**Homo sapiens B2R6S4 cDNA, FLJ93089, highly similar to Homo sapiens NCK adaptor protein 1 (NCK1), mRNA**

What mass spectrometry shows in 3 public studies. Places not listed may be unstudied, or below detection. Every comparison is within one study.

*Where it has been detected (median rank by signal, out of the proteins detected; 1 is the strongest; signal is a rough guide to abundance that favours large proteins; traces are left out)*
* coronary artery smooth muscle cells; no. 2100 of 3400 (1 study)
* T2 cells; no. 3200 of 4700 (1 study)
* craniopharyngioma; no. 3500 of 5300 (1 study)